**POSTN, Periostin, Canis lupus**

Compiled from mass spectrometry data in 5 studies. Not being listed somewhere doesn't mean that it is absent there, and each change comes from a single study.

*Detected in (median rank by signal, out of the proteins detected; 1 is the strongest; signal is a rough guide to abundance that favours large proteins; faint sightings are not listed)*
• bone  no. 10 of 110 (1 study)
• mammary tumor  no. 340 of 2000 (1 study)

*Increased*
• albumin-depleted serum of dogs with precursor-targeted immune-mediated anemia | after splenectomy vs before splenectomy | 4.2× (n=4)
• laser-capture microdissected stroma of canine simple mammary carcinoma tissue | cancer-associated stroma vs matched normal stroma | 3.9× (n=14)

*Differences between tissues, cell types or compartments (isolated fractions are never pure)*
• pooled cerebrospinal fluid from dogs | SEC fraction 3 (EV-enriched) vs intact CSF | 7× higher (n=3)